CG17544-RA Acyl-coenzyme A oxidase in Drosophila melanogaster

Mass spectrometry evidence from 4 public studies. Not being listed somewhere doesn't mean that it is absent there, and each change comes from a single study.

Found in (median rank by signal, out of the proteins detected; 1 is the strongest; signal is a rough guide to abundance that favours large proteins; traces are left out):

- S2R+ cells: #350 of 4200 (1 study)
- testis: #1200 of 5700 (1 study)

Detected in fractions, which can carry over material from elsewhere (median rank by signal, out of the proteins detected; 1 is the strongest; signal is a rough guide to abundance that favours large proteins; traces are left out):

- S2 cells, lipid droplets: #440 of 4100 (1 study)
- L2-4 cells, membranes: #610 of 3900 (1 study)
- L2-4 cells, soluble nuclear extract: #660 of 3800 (1 study)
- L2-4 cells, chromatin: #840 of 3400 (1 study)